## Gallus gallus Thymosin beta (TMSB4X) [R4GF71]

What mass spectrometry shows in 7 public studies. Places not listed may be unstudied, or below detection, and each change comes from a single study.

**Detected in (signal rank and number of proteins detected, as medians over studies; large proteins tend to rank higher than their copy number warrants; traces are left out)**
* skeletal muscle	#25 of 1000 (1 study)
* brain	#100 of 6300 (1 study)
* bursa of Fabricius (Gallus gallus with Reticuloendotheliosis virus)	#760 of 5600 (1 study)
* liver	#610 of 3300 (2 studies, 250 to 960)
* DT40 cells	#950 of 6100 (1 study)
* chondrogenic micromass culture	#3300 of 5900 (1 study)

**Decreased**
* day 15 vs day 1 of chondrogenic culture [chondrogenic micromass cultures from chicken embryonic limb bud chondroprogenitor cells]: 2.2× (n=3)
* day 6 vs day 1 of chondrogenic culture [chondrogenic micromass cultures from chicken embryonic limb bud chondroprogenitor cells]: 2.1× (n=3)

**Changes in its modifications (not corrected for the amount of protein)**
* S44 phosphorylation (R4GF71): diapause (cold storage at 16 °C for about a week) vs fresh [chicken embryos (blastoderm)]: 1.4× higher (n=3)
* S44 phosphorylation (R4GF71): 4 h incubation at 37.8 °C vs diapause [chicken embryos (blastoderm)]: 1.8× lower (n=3)